# CARKD, ATP-dependent (S)-NAD(P)H-hydrate dehydratase in Chlorocebus sabaeus [A0A0D9RY09]

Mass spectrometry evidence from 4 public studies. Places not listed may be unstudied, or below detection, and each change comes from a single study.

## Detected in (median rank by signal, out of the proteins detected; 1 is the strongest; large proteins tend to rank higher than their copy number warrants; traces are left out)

  Vero E6 cells	rank 1500 of 5100 (2 studies, 1400 to 1500)
  Vero E6 cells (Chlorocebus sabaeus with Severe acute respiratory syndrome coronavirus 2)	rank 2000 of 4400 (3 studies, 1200 to 2200)
  COS-7 cells	rank 4400 of 7900 (1 study)